Rhodotorula toruloides RHTO_05516, Urease

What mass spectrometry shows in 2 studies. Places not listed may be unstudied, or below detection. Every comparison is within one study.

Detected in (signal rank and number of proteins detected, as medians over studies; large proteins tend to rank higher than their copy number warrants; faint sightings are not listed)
* cultured cells | rank 1200 of 2800 (1 study)

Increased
* 120 h stationary phase vs 48 h exponential phase, in Rhodotorula toruloides cells grown on xylose in batch bioreactors: 3.7× (n=3)
* 168 h late stationary phase vs 48 h exponential phase, in Rhodotorula toruloides cells grown on xylose in batch bioreactors: 4.4× (n=3)